## Pyruvate carboxylase (MGAL_10B041924), Mytilus galloprovincialis

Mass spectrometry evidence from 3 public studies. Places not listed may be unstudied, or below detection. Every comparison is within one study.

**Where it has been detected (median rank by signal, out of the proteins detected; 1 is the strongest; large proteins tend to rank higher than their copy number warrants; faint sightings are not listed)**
• oocytes: #170 of 2700 (1 study)
• gill: #460 of 3600 (1 study)
• hemocytes: #400 of 1100 (1 study)